Sphinganine 25:0

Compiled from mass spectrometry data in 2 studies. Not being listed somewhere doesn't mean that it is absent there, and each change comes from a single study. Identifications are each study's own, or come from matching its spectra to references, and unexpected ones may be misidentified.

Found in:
hypothalamus (Mus musculus); 2 studies
midbrain (Mus musculus); 2 studies
olfactory bulb (Mus musculus); 2 studies
cerebral cortex (Mus musculus); 1 study
cerebellum (Mus musculus); 1 study
hippocampus (Mus musculus); 1 study
medulla (Mus musculus); 1 study
pons (Mus musculus); 1 study
thalamus (Mus musculus); 1 study
basal ganglia (Mus musculus); 1 study